## Phocaeicola vulgatus proteome after combined erythromycin and tolfenamic acid exposure

Mid-exponential cultures of the Phocaeicola vulgatus type strain, a common gut commensal, were grown anaerobically in mGAM medium. They were exposed for 30 minutes to a low dose of the macrolide antibiotic erythromycin together with tolfenamic acid, a non-steroidal anti-inflammatory drug, and compared with untreated cultures. In checkerboard growth assays, tolfenamic acid and several other non-antibiotic drugs protect this bacterium from macrolides.

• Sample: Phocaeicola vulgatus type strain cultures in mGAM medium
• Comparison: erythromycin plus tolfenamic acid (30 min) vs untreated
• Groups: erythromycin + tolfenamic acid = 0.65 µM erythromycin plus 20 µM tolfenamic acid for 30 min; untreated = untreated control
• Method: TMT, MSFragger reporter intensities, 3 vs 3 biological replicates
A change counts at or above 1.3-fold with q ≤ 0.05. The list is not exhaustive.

Of 1835 proteins tested, 3 were higher and 3 lower in “erythromycin + tolfenamic acid” than in “untreated”.

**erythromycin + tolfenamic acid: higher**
• BVU_1673 – Multidrug efflux protein; 2.2×, 3/3 agree
• BVU_1675 – Putative transport related, lipoprotein; 1.8×, 3/3 agree
• BVU_1674 – Multidrug resistance protein, AcrB/AcrD family; 1.7×, 3/3 agree

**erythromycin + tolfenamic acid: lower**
• BVU_1243 – Fimbrillin family protein; 1.4×, 3/3 agree
• BVU_1663 – Glycoside hydrolase family 32, candidate levanase; 1.4×, 3/3 agree
• BVU_1665 – Fructokinase; 1.3×, 3/3 agree

The three most increased proteins, BVU_1673, BVU_1674 and BVU_1675, are encoded by one operon. Together they form a tripartite RND-type multidrug efflux pump: a periplasmic adapter, an AcrB-family inner membrane transporter and an outer membrane channel. The small decreases include a fimbrillin and two fructan-utilization enzymes, a candidate levanase and a fructokinase.